Homo sapiens ATPase SWSAP1 (SWSAP1)

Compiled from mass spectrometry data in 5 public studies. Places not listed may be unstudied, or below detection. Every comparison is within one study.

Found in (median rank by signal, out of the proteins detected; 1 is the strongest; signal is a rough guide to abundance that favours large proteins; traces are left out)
  LS180 cells	rank 7100 of 11000 (1 study)

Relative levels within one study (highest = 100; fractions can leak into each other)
  haematopoietic and lymphoid cancer cell lines 100, soft tissue cancer cell lines 47, biliary tract cancer cell lines 40, endometrium cancer cell lines 37, down to autonomic ganglia cancer cell lines 29

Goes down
  cultured human cells; FBL knockdown vs scrambled control, 96 h: 1.6× (n=3)
  human HCT-116 colon cancer cells; CB093 (24 h) vs DMSO: 3× (n=4)
  human U251 glioblastoma cells under continuous temozolomide treatment; temozolomide for 6 days vs untreated: quantified only in Day 0 (n=5)
  human U251 glioblastoma cells under continuous temozolomide treatment; temozolomide for 10 days vs untreated: quantified only in Day 0 (n=5)